# Upb1 (Beta-ureidopropionase) in Mus musculus

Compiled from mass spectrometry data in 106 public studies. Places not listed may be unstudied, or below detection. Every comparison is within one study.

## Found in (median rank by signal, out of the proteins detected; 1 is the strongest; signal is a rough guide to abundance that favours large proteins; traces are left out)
liver | rank 1000 of 4800 (91 studies, middle half 730 to 1300)
primary hepatocytes | rank 1600 of 4900 (2 studies, 1300 to 1800)
hepatocytes | rank 1800 of 5800 (4 studies, 1400 to 1900)
kidney | rank 2600 of 5900 (9 studies, middle half 1400 to 4200)
MIN6 cells | rank 4200 of 8300 (1 study)
kidney tubules | rank 3700 of 6100 (2 studies, 3000 to 4500)

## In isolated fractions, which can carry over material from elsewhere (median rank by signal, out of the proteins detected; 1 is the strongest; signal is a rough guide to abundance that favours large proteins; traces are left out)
liver, post-nuclear supernatant | rank 540 of 3800 (1 study)
liver, cytoplasm | rank 820 of 6600 (1 study)
liver, membranes | rank 800 of 3500 (1 study)
liver, nuclear extract | rank 1700 of 6500 (1 study)

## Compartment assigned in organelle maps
cytoplasm | liver

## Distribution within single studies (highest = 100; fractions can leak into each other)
liver 100, kidney 26, brain 12
liver 100, kidney 30, brain 19
liver 100, kidney 44

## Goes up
kidney of C57BL/6J mice | 4 weeks vs 1 week of age | 4.9x (n=10)
liver of male C57BL/6 mice | NPLC0393 vs no NPLC0393, both with CCl4 | 1.4x (n=3)
liver of adult male C57BL/6J mice | high-fat diet alternating with ketogenic diet vs high-fat diet alone | 1.9x (n=2)

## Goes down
kidney of adult mice | unilateral ureteral obstruction vs sham operation | quantified only in Sham (n=5)
mitochondria isolated from liver of adult C3H/HeJ mice | DEN-induced tumor vs saline-treated liver | 5.1x (n=8)
mitochondria isolated from liver of adult C3H/HeJ mice | DEN-induced tumor vs nontumor tissue of DEN-treated mice | 4.1x (n=9)
livers of 5-week-old HyD-LIR flox/flox mice | hepatocyte-specific HyD-LIR-Venus expression (Alb-Cre) vs HyD-LIR flox/flox control without Cre | 3x
liver of mice | CDAHFD vs regular chow | 1.9x (n=6)
liver of male C57BL/6 mice | CCl4 vs olive oil control | 1.6x (n=3)
liver of mice | HPRT1 DsiRNA lipid nanoparticles vs no lipid nanoparticles, wild type | 2.8x (n=3)
liver of mice | HPRT1 DsiRNA lipid nanoparticles vs no lipid nanoparticles, LDLR knockout | 2.1x (n=3)
liver of adult male C57BL/6J mice | high-fat diet vs normal chow diet | 2.7x (n=2)
liver of mice | advanced NASH (fibrotic) vs normal | 3.8x (n=8)
liver of Ldlr-deficient mice | high-fat diet vs regular chow diet, 6 months | 2.9x (n=6)
liver of mice | liver-specific Lonp1 knockout vs wild type | 1.6x (n=3)
liver of male C57BL/6J mice | cold (5 °C) vs thermoneutral (30 °C), 3 weeks | 2x (n=8)
cytoplasmic fraction of livers from 3-month-old C57BL/6 mice | hepatocyte-specific Atg7 knockout vs control | 5.2x
liver of mice | with gut microbiota vs germ-free, both fed high oleic safflower oil diet | 1.9x (n=5)
liver of adult male mice | fast food-mimicking diet vs low-fat diet, both at 22 °C for 24 weeks | 1.8x (n=6)
liver of mice | high-fat diet vs normal chow diet | 3.4x (n=8)

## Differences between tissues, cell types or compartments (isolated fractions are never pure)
Mus musculus | kidney vs brain | 1.6x higher (n=2)
Mus musculus nuclear extract | kidney vs liver, ZT4 | 8.6x lower (n=3)
Mus musculus nuclear extract | kidney vs liver, ZT7 | 3.6x lower (n=3)
Mus musculus nuclear extract | kidney vs liver, ZT10 | 8x lower (n=3)
Mus musculus | liver vs brain | 8.6x higher (n=2)
Mus musculus | liver vs brain | 5.3x higher (n=2)
Mus musculus membranes | lung vs liver | quantified only in Liver untreated (n=3)
Mus musculus nuclear extract | lung vs liver, ZT7 | quantified only in Liver ZT7 (n=3)
Mus musculus nuclear extract | lung vs liver, ZT10 | quantified only in Liver ZT10 (n=3)